**Bos taurus FAM21A (CAP-ZIP_m domain-containing protein)**

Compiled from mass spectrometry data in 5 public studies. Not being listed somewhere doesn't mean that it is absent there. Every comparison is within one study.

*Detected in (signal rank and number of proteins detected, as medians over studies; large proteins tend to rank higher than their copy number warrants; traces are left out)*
- testis	no. 720 of 4400 (1 study)
- 4-6 cell embryo	no. 480 of 1600 (1 study)
- 8-12 cell embryo	no. 600 of 1600 (1 study)
- embryo	no. 740 of 1700 (1 study)
- MDBK cells	no. 1100 of 3100 (1 study)
- MDBK cells (Bos taurus with Caprine alphaherpesvirus 1)	no. 1100 of 3100 (1 study)
- anterior pituitary	no. 2000 of 3800 (1 study)